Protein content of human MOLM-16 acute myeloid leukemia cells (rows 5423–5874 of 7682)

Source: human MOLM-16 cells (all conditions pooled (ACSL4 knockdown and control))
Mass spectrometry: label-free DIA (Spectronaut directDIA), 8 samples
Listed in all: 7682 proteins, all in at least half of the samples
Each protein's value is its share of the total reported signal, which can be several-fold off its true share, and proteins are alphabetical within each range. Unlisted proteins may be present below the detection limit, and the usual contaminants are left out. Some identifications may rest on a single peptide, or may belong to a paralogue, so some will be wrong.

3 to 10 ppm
1-acylglycerol-3-phosphate O-acyltransferase ABHD5 (ABHD5); Tyrosine-protein kinase ABL2 (ABL2); Active breakpoint cluster region-related protein (ABR); Costars family protein ABRACL (ABRACL); Lysophosphatidic acid phosphatase type 6 (ACP6); Disintegrin and metalloproteinase domain-containing protein 17 (ADAM17); AF4/FMR2 family member 1 (AFF1); AF4/FMR2 family member 4 (AFF4); N(4)-(beta-N-acetylglucosaminyl)-L-asparaginase (AGA); Protein argonaute-3 (AGO3); A-kinase anchor protein 11 (AKAP11); Dol-P-Glc:Glc(2)Man(9)GlcNAc(2)-PP-Dol alpha-1,2-glucosyltransferase (ALG10); Mineralization regulator ANKH (ANKH); Ankyrin repeat and SAM domain-containing protein 1A (ANKS1A); Anoctamin-6 (ANO6); AP-4 complex subunit mu-1 (AP4M1); AP-5 complex subunit mu-1 (AP5M1); AP-5 complex subunit zeta-1 (AP5Z1); Adenomatous polyposis coli protein (APC); Gamma-secretase subunit APH-1B (APH1B); Amyloid beta precursor like protein 2 (APLP2); DNA dC->dU-editing enzyme APOBEC-3B (APOBEC3B); ADP-ribosylation factor-like protein 15 (ARL15); ADP-ribosylation factor-like protein 5B (ARL5B); Armadillo repeat-containing protein 5 (ARMC5); Arrestin domain-containing protein 1 (ARRDC1); Putative Polycomb group protein ASXL2 (ASXL2); Autophagy-related protein 2 homolog B (ATG2B); Cysteine protease ATG4A (ATG4A); ATP synthase peripheral stalk subunit d, mitochondrial (ATP5PD).
N-acetyllactosaminide beta-1,3-N-acetylglucosaminyltransferase 2 (B3GNT2); BEN domain-containing protein 3 (BEND3); Biogenesis of lysosome-related organelles complex 1 subunit 1 (BLOC1S1); Biogenesis of lysosome-related organelles complex 1 subunit 5 (BLOC1S5); Polycomb complex protein BMI-1 (BMI1); Serine hydrolase BPHL (BPHL); Bromodomain-containing protein 8 (BRD8); Bromodomain-containing protein 9 (BRD9); Transcription factor IIIB 90 kDa subunit (BRF1); Bone marrow stromal antigen 2 (BST2); BTB/POZ domain-containing protein 2 (BTBD2); F-box/WD repeat-containing protein 1A (BTRC); Uncharacterized protein C1orf122 (C1orf122); Mitochondrial protein C2orf69 (C2orf69); Complement C4-A (C4A); Calcium-binding and coiled-coil domain-containing protein 1 (CALCOCO1); Calcium/calmodulin-dependent protein kinase kinase 2 (CAMKK2); Caspase recruitment domain-containing protein 10 (CARD10); Caskin-2 (CASKIN2); Cytosolic arginine sensor for mTORC1 subunit 2 (CASTOR2); Coiled-coil domain-containing protein 106 (CCDC106); Coiled-coil domain-containing protein 88B (CCDC88B); Coiled-coil domain-containing protein 92 (CCDC92); Cyclin-A2 (CCNA2); Cyclin-Y (CCNY); CD109 antigen (CD109); CD59 glycoprotein (CD59); Cell division cycle-associated protein 7 (CDCA7); Chromodomain Y-like protein (CDYL); Centromere protein M (CENPM).
Centrosome-associated protein 350 (CEP350); Centrosomal protein 43 (CEP43); Centrosomal protein of 55 kDa (CEP55); Centrosomal protein of 76 kDa (CEP76); Chondroitin sulfate synthase 1 (CHSY1); Cytoskeleton-associated protein 2-like (CKAP2L); CLK4-associating serine/arginine rich protein (CLASRP); C-type lectin domain family 11 member A (CLEC11A); Chloride intracellular channel protein 6 (CLIC6); Dual specificity protein kinase CLK2 (CLK2); Bis(monoacylglycero)phosphate synthase CLN5 (CLN5); Cap-specific mRNA (nucleoside-2'-O-)-methyltransferase 2 (CMTR2); CCR4-NOT transcription complex subunit 8 (CNOT8); Cytochrome c oxidase assembly factor 6 homolog (COA6); Procollagen galactosyltransferase 2 (COLGALT2); COMM domain-containing protein 1 (COMMD1); COMM domain-containing protein 10 (COMMD10); COMM domain-containing protein 3 (COMMD3); Atypical kinase COQ8B, mitochondrial (COQ8B); Cytochrome c oxidase subunit 5A, mitochondrial (COX5A); Carboxypeptidase M (CPM); Complement receptor type 2 (CR2); CUB and sushi domain-containing protein 1 (CSMD1); Casein kinase I isoform gamma-3 (CSNK1G3); Cytochrome b-245 light chain (CYBA); Ubiquitin carboxyl-terminal hydrolase CYLD (CYLD); Death-associated protein kinase 1 (DAPK1); Acyl-CoA-binding protein (DBI); DDB1- and CUL4-associated factor 12 (DCAF12); DDB1- and CUL4-associated factor 8 (DCAF8).
DNA damage-binding protein 2 (DDB2); ATP-dependent DNA helicase DDX11 (DDX11); Dehydrogenase/reductase SDR family member 11 (DHRS11); Dehydrogenase/reductase SDR family member 7B (DHRS7B); Divergent protein kinase domain 2A (DIPK2A); DIS3-like exonuclease 1 (DIS3L); DnaJ homolog subfamily C member 30, mitochondrial (DNAJC30); Dynamin-1 (DNM1); Dedicator of cytokinesis protein 5 (DOCK5); Diphthine--ammonia ligase (DPH6); Kinetochore-associated protein DSN1 homolog (DSN1); D-aminoacyl-tRNA deacylase 1 (DTD1); Dystrobrevin beta (DTNB); tRNA-uridine aminocarboxypropyltransferase 2 (DTWD2); Segment polarity protein dishevelled homolog DVL-2 (DVL2); Dymeclin (DYM); E2F-associated phosphoprotein (EAPP); EF-hand calcium-binding domain-containing protein 14 (EFCAB14); eIF-2-alpha kinase GCN2 (EIF2AK4); Zinc phosphodiesterase ELAC protein 1 (ELAC1); ELMO domain-containing protein 2 (ELMOD2); Epithelial membrane protein 3 (EMP3); taurus) 54 kDa protein (ENSEMBL:ENSBTAP00000018229); taurus) similar to alpha-2-macroglobulin isoform 1 (ENSEMBL:ENSBTAP00000024146); taurus) 47 kDa protein (ENSEMBL:ENSBTAP00000024462); EGF domain-specific O-linked N-acetylglucosamine transferase (EOGT); Erythropoietin receptor (EPOR); Epiplakin (EPPK1); Erlin-1 (ERLIN1); Electron transfer flavoprotein regulatory factor 1 (ETFRF1).
Transcription factor ETV6 (ETV6); Exocyst complex component 6B (EXOC6B); Oxaloacetate tautomerase FAHD1, mitochondrial (FAHD1); Constitutive coactivator of PPAR-gamma-like protein 2 (FAM120C); F-box/LRR-repeat protein 19 (FBXL19); F-box/LRR-repeat protein 20 (FBXL20); F-box only protein 28 (FBXO28); F-box only protein 42 (FBXO42); Low affinity immunoglobulin gamma Fc region receptor II-a (FCGR2A); FYVE, RhoGEF and PH domain-containing protein 3 (FGD3); Peptidyl-prolyl cis-trans isomerase FKBP7 (FKBP7); Peptidyl-prolyl cis-trans isomerase FKBP9 (FKBP9); Folliculin (FLCN); Gamma-aminobutyric acid receptor-associated protein-like 1 (GABARAPL1); Polypeptide N-acetylgalactosaminyltransferase 4 (GALNT4); Galactose-1-phosphate uridylyltransferase (GALT); GATA zinc finger domain-containing protein 1 (GATAD1); GRIP and coiled-coil domain-containing protein 1 (GCC1); GRIP and coiled-coil domain-containing protein 2 (GCC2); GTP cyclohydrolase 1 feedback regulatory protein (GCHFR); Glycine cleavage system H protein, mitochondrial (GCSH); Ganglioside-induced differentiation-associated protein 1 (GDAP1); Glycerophosphodiester phosphodiesterase 1 (GDE1); Lysophospholipase D GDPD1 (GDPD1); GDP-D-glucose phosphorylase 1 (GDPGP1); Gem-associated protein 6 (GEMIN6); Zinc finger protein Gfi-1b (GFI1B); Glioma pathogenesis-related protein 1 (GLIPR1); Glutaredoxin-related protein 5, mitochondrial (GLRX5); Geminin (GMNN).
Glucosamine-6-phosphate deaminase 2 (GNPDA2); Glycerol-3-phosphate acyltransferase 1, mitochondrial (GPAM); Protein GPR107 (GPR107); G protein-coupled receptor kinase 4 (GRK4); HAUS augmin-like complex subunit 3 (HAUS3); HEAT repeat-containing protein 5A (HEATR5A); Probable E3 ubiquitin-protein ligase HECTD4 (HECTD4); Protein HGH1 homolog (HGH1); Huntingtin-interacting protein 1 (HIP1); Hexokinase HKDC1 (HKDC1); HMG domain-containing protein 4 (HMGXB4); Homeobox protein Hox-B4 (HOXB4); GTPase HRas (HRAS); HCLS1-binding protein 3 (HS1BP3); 3-keto-steroid reductase/17-beta-hydroxysteroid dehydrogenase 7 (HSD17B7); Putative heat shock protein HSP 90-alpha A5 (HSP90AA5P); Little elongation complex subunit 2 (ICE2); Intraflagellar transport protein 81 homolog (IFT81); Inhibitor of growth protein 1 (ING1); Inositol polyphosphate-4-phosphatase type I A (INPP4A); Inositol hexakisphosphate kinase 1 (IP6K1); KICSTOR complex protein ITFG2 (ITFG2); Integrin beta-3 (ITGB3); KAT8 regulatory NSL complex subunit 1 (KANSL1); Kelch repeat and BTB domain-containing protein 2 (KBTBD2); Potassium channel subfamily K member 5 (KCNK5); Lysine-specific demethylase 4C (KDM4C); Bifunctional peptidase and arginyl-hydroxylase JMJD5 (KDM8); Kell blood group glycoprotein (KEL); KH homology domain-containing protein 4 (KHDC4).
Uncharacterized protein KIAA0930 (KIAA0930); Kinesin-like protein KIF13A (KIF13A); Kinesin-like protein KIF1B (KIF1B); Kinesin-like protein KIF20B (KIF20B); Krueppel-like factor 13 (KLF13); Krueppel-like factor 16 (KLF16); Kelch-like protein 13 (KLHL13); Kelch-like protein 18 (KLHL18); KICSTOR complex protein kaptin (KPTN); Kynurenine--oxoglutarate transaminase 1 (KYAT1); Lethal(3)malignant brain tumor-like protein 3 (L3MBTL3); Ragulator complex protein LAMTOR2 (LAMTOR2); Lipid droplet assembly factor 1 (LDAF1); Low-density lipoprotein receptor (LDLR); Low density lipoprotein receptor adapter protein 1 (LDLRAP1); Leucine-rich repeats and immunoglobulin-like domains protein 2 (LRIG2); Volume-regulated anion channel subunit LRRC8A (LRRC8A); Leucine zipper transcription factor-like protein 1 (LZTFL1); Core histone macro-H2A.2 (MACROH2A2); Mitotic spindle assembly checkpoint protein MAD2B (MAD2L2); Microtubule-associated protein 1A (MAP1A); Mitogen-activated protein kinase kinase kinase 7 (MAP3K7); Target of rapamycin complex 2 subunit MAPKAP1 (MAPKAP1); Membrane-bound glycerophospholipid O-acyltransferase 2 (MBOAT2); MBT domain-containing protein 1 (MBTD1); Mapk-regulated corepressor-interacting protein 1 (MCRIP1); MTOR-associated protein MEAK7 (MEAK7); Mediator of RNA polymerase II transcription subunit 15 (MED15); Mediator of RNA polymerase II transcription subunit 8 (MED8); Maternal embryonic leucine zipper kinase (MELK).
Major facilitator superfamily domain-containing protein 10 (MFSD10); MAX gene-associated protein (MGA); Uroporphyrinogen-III synthase (Mgu); MICOS complex subunit MIC10 (MICOS10); MAP kinase-interacting serine/threonine-protein kinase 1 (MKNK1); ER membrane protein complex subunit 5 (MMGT1); M-phase phosphoprotein 6 (MPHOSPH6); C-type mannose receptor 2 (MRC2); Large ribosomal subunit protein uL30m (MRPL30); Large ribosomal subunit protein mL50 (MRPL50); Large ribosomal subunit protein mL52 (MRPL52); Small ribosomal subunit protein bS18m (MRPS18C); Myocardin-related transcription factor A (MRTFA); Male-specific lethal 1 homolog (MSL1); Cytochrome c oxidase subunit 3 (MT-CO3); Transcription termination factor 1, mitochondrial (MTERF1); Methionyl-tRNA formyltransferase, mitochondrial (MTFMT); Phosphatidylinositol-3-phosphate phosphatase MTMR1 (MTMR1); Mitochondrial nucleoid-associated protein 1 (MTNAP1); Peptide chain release factor 1, mitochondrial (MTRF1); Mevalonate kinase (MVK); c-Myc-binding protein (MYCBP); Myosin-11 (MYH11); Myoferlin (MYOF); SOSS complex subunit B1 (NABP2); Protein NCBP2AS2 (NCBP2AS2); Neutrophil cytosol factor 1 (NCF1); Nuclear receptor coactivator 2 (NCOA2); Nuclear receptor coactivator 6 (NCOA6); NADH dehydrogenase [ubiquinone] 1 beta subcomplex subunit 8, mitochondrial (NDUFB8).
Nucleolus and neural progenitor protein (NEPRO); Neurofibromin (NF1); Nuclear factor of activated T-cells 5 (NFAT5); NFU1 iron-sulfur cluster scaffold homolog, mitochondrial (NFU1); Transcriptional repressor NF-X1 (NFX1); NHS-like protein 3 (NHSL3); NK-tumor recognition protein (NKTR); Putative nucleoside diphosphate kinase (NME2P1); Nucleoside diphosphate kinase 6 (NME6); Nicotinamide N-methyltransferase (NNMT); BOS complex subunit NOMO1 (NOMO1); NPC intracellular cholesterol transporter 1 (NPC1); Ribosyldihydronicotinamide dehydrogenase [quinone] (NQO2); Nuclear receptor subfamily 2 group C member 1 (NR2C1); 8-oxo-dGDP phosphatase NUDT18 (NUDT18); ADP-ribose pyrophosphatase, mitochondrial (NUDT9); Dehydrodolichyl diphosphate synthase complex subunit NUS1 (NUS1); Nucleoredoxin (NXN); Oncomodulin-2 (OCM2/OCM); Inositol polyphosphate 5-phosphatase OCRL (OCRL); Centriole and centriolar satellite protein OFD1 (OFD1); Oligophrenin-1 (OPHN1); Olfactory receptor 8I2 (OR8I2); Protein OS-9 (OS9); Oxysterol-binding protein-related protein 3 (OSBPL3); PALM2-AKAP2 fusion protein (PALM2AKAP2); Membrane progestin receptor beta (PAQR8); Protein mono-ADP-ribosyltransferase PARP10 (PARP10); Peroxisomal trans-2-enoyl-CoA reductase (PECR); Phosphatidylethanolamine N-methyltransferase (PEMT).
Prefoldin subunit 5 (PFDN5); 6-phosphofructo-2-kinase/fructose-2,6-bisphosphatase 2 (PFKFB2); GPI-N-acetylgalactosamine transferase PGAP4 (PGAP4); Phagosome assembly factor 1 (PHAF1); PHD finger protein 20-like protein 1 (PHF20L1); Phosphorylase b kinase regulatory subunit alpha, skeletal muscle isoform (PHKA1); Pleckstrin homology-like domain family B member 1 (PHLDB1); PRKCA-binding protein (PICK1); GPI ethanolamine phosphate transferase 3, catalytic subunit (PIGO); Type 1 phosphatidylinositol 4,5-bisphosphate 4-phosphatase (PIP4P1); Phosphatidylinositol 4-phosphate 5-kinase type-1 alpha (PIP5K1A); E3 ubiquitin-protein ligase Praja-2 (PJA2); Membrane-associated tyrosine- and threonine-specific cdc2-inhibitory kinase (PKMYT1); Plexin-D1 (PLXND1); Arginine/serine-rich protein PNISR (PNISR); Protein POF1B (POF1B); DNA polymerase subunit gamma-1 (POLG); DNA-directed RNA polymerase II subunit GRINL1A (POLR2M); DNA-directed RNA polymerase III subunit RPC8 (POLR3H); DNA-directed RNA polymerase III subunit RPC10 (POLR3K); Nuclear envelope pore membrane protein POM 121 (POM121); E3 ubiquitin-protein ligase PPP1R11 (PPP1R11); Neurabin-2 (PPP1R9B); Serine/threonine-protein phosphatase 4 regulatory subunit 2 (PPP4R2); Serine/threonine-protein phosphatase 6 regulatory subunit 2 (PPP6R2); PML-RARA-regulated adapter molecule 1 (PRAM1); Proline-rich protein PRCC (PRCC); Protein arginine N-methyltransferase 7 (PRMT7); Proline-rich protein 12 (PRR12); Prostamide/prostaglandin F synthase (PRXL2B).
Peroxiredoxin-like 2C (PRXL2C); PH and SEC7 domain-containing protein 4 (PSD4); Presenilin-2 (PSEN2); Pentatricopeptide repeat-containing protein 2, mitochondrial (PTCD2); tRNA pseudouridine synthase Pus10 (PUS10); Poliovirus receptor (PVR); PX domain-containing protein kinase-like protein (PXK); Glutamine and serine-rich protein 1 (QSER1); R3H and coiled-coil domain-containing protein 1 (R3HCC1); Rab11 family-interacting protein 5 (RAB11FIP5); Ras-related protein Rab-34 (RAB34); Ras-related protein Rab-39B (RAB39B); Rab GTPase-binding effector protein 2 (RABEP2); Cell cycle checkpoint protein RAD1 (RAD1); RNA guanine-N7 methyltransferase activating subunit (RAMAC); Ras-related protein Rap-2a (RAP2A); Ras-related protein Rap-2c (RAP2C); Ribokinase (RBKS); Probable RNA-binding protein 23 (RBM23); RNA-binding protein 38 (RBM38); Reticulocalbin-3 (RCN3); Retinol dehydrogenase 10 (RDH10); Receptor expression-enhancing protein 6 (REEP6); RAB11-binding protein RELCH (RELCH); Rieske domain-containing protein (RFESD); E3 ubiquitin-protein ligase RFWD3 (RFWD3); Regulator of G-protein signaling 19 (RGS19); Ras and Rab interactor 3 (RIN3); E3 ubiquitin-protein transferase RMND5A (RMND5A); E3 ubiquitin-protein ligase RNF10 (RNF10).
E3 ubiquitin-protein ligase RNF113A (RNF113A); E3 ubiquitin-protein ligase RNF138 (RNF138); E3 ubiquitin-protein ligase RNF14 (RNF14); E3 ubiquitin-protein ligase RNF31 (RNF31); E3 ubiquitin-protein ligase RNF34 (RNF34); E3 ubiquitin-protein ligase RNF5 (RNF5); RING-box protein 2 (RNF7); Ras-related protein R-Ras2 (RRAS2); Syndecan-4 (SDC4); Succinate dehydrogenase assembly factor 1, mitochondrial (SDHAF1); SEC14-like protein 1 (SEC14L1); Selenoprotein K (SELENOK); Small EDRK-rich factor 2 (SERF2); Secretion-regulating guanine nucleotide exchange factor (SERGEF); Serine incorporator 3 (SERINC3); Histone-lysine N-methyltransferase SETD7 (SETD7); Splicing factor 3B subunit 5 (SF3B5); Shugoshin 2 (SGO2); Shiftless antiviral inhibitor of ribosomal frameshifting protein (SHFL); Src kinase-associated phosphoprotein 2 (SKAP2); Solute carrier family 25 member 16 (SLC25A16); Solute carrier family 25 member 33 (SLC25A33); Zinc transporter 6 (SLC30A6); Sodium/myo-inositol cotransporter (SLC5A3); Sodium/hydrogen exchanger 6 (SLC9A6); Mothers against decapentaplegic homolog 5 (SMAD5); SWI/SNF-related matrix-associated actin-dependent regulator of chromatin subfamily A member 1 (SMARCA1); Small integral membrane protein 10-like protein 1 (SMIM10L1); Small integral membrane protein 12 (SMIM12); U11/U12 small nuclear ribonucleoprotein 48 kDa protein (SNRNP48).
Sorting nexin-4 (SNX4); Spatacsin (SPG11); Speckle-type POZ protein (SPOP); SPRY domain-containing protein 3 (SPRYD3); Sulfide:quinone oxidoreductase, mitochondrial (SQOR); Serum response factor-binding protein 1 (SRFBP1); Serine/arginine-rich splicing factor 8 (SRSF8); CMP-N-acetylneuraminate-beta-galactosamide-alpha-2,3-sialyltransferase 1 (ST3GAL1); Cohesin subunit SA-2 (STAG2); Serine/threonine-protein kinase STK11 (STK11); Syntaxin-17 (STX17); SUN domain-containing protein 1 (SUN1); Histone-lysine N-methyltransferase SUV39H1 (SUV39H1); Synergin gamma (SYNRG); TGF-beta-activated kinase 1 and MAP3K7-binding protein 2 (TAB2); Transforming acidic coiled-coil-containing protein 3 (TACC3); Transcription initiation factor TFIID subunit 3 (TAF3); Tax1-binding protein 3 (TAX1BP3); TBC1 domain family member 7 (TBC1D7); Transcription elongation factor A protein-like 1 (TCEAL1); Transcription elongation factor A protein-like 4 (TCEAL4); Transcription factor 20 (TCF20); G/T mismatch-specific thymine DNA glycosylase (TDG); Tectonin beta-propeller repeat-containing protein 2 (TECPR2); Telomere length regulation protein TEL2 homolog (TELO2); Transcription factor Dp-1 (TFDP1); Transforming growth factor-beta receptor-associated protein 1 (TGFBRAP1); Mitochondrial import inner membrane translocase subunit Tim17-A (TIMM17A); Transmembrane channel-like protein 8 (TMC8); Transmembrane protein 181 (TMEM181).
Transmembrane protein 263 (TMEM263); Proton-transporting V-type ATPase complex assembly regulator TMEM9 (TMEM9); TATA element modulatory factor (TMF1); Transmembrane and ubiquitin-like domain-containing protein 2 (TMUB2); Tumor necrosis factor alpha-induced protein 2 (TNFAIP2); Tumor necrosis factor alpha-induced protein 8 (TNFAIP8); TRAF2 and NCK-interacting protein kinase (TNIK); Tensin-3 (TNS3); Target of Myb1 membrane trafficking protein (TOM1); DNA topoisomerase 3-beta-1 (TOP3B); Torsin-1B (TOR1B); tRNA dimethylallyltransferase (TRIT1); 18S rRNA aminocarboxypropyltransferase (TSR3); U5 small nuclear ribonucleoprotein TSSC4 (TSSC4); Tetratricopeptide repeat protein 13 (TTC13); Tetratricopeptide repeat protein 21B (TTC21B); Transcription termination factor 1 (TTF1); TELO2-interacting protein 2 (TTI2); Gamma-tubulin complex component 5 (TUBGCP5); Twisted gastrulation protein homolog 1 (TWSG1); S-adenosyl-L-methionine-dependent tRNA 4-demethylwyosine synthase TYW1 (TYW1); tRNA wybutosine-synthesizing protein 3 homolog (TYW3); tRNA wybutosine-synthesizing protein 5 (TYW5); Ubiquitin-conjugating enzyme E2 G2 (UBE2G2); E3 ubiquitin-protein ligase E3D (UBE3D); RING finger protein 37 (UBOX5); Up-regulator of cell proliferation (URGCP); Ubiquitin carboxyl-terminal hydrolase 16 (USP16); Ubiquitin carboxyl-terminal hydrolase 25 (USP25); Probable U3 small nucleolar RNA-associated protein 11 (UTP11).
Vascular endothelial zinc finger 1 (VEZF1); von Hippel-Lindau disease tumor suppressor (VHL); Vacuolar ATPase assembly protein VMA22 (VMA22); Vacuolar protein sorting-associated protein 28 homolog (VPS28); Vesicle transport through interaction with t-SNAREs homolog 1A (VTI1A); WD repeat-containing protein 41 (WDR41); WD repeat-containing protein 62 (WDR62); WD repeat-containing protein 7 (WDR7); WD repeat-containing protein 76 (WDR76); WD repeat domain-containing protein 83 (WDR83); Serine/threonine-protein kinase WNK3 (WNK3); Ubiquitin thioesterase OTU1 (YOD1); Zinc finger and BTB domain-containing protein 10 (ZBTB10); Zinc finger and BTB domain-containing protein 21 (ZBTB21); Protein archease (ZBTB8OS); Palmitoyltransferase ZDHHC17 (ZDHHC17); Palmitoyltransferase ZDHHC21 (ZDHHC21); Palmitoyltransferase ZDHHC3 (ZDHHC3); Palmitoyltransferase ZDHHC5 (ZDHHC5); Zinc finger C3H1 domain-containing protein (ZFC3H1); Zinc finger protein 1 homolog (ZFP1); Zinc finger FYVE domain-containing protein 21 (ZFYVE21); Zinc finger MIZ domain-containing protein 2 (ZMIZ2); Zinc finger protein 267 (ZNF267); Neurotrophin receptor-interacting factor homolog (ZNF274); Zinc finger protein 324A (ZNF324); Zinc finger protein 440 (ZNF440); Zinc finger protein 580 (ZNF580); Zinc finger protein 773 (ZNF773); Zinc finger protein 830 (ZNF830).
Zinc finger protein 835 (ZNF835); Zinc finger HIT domain-containing protein 3 (ZNHIT3).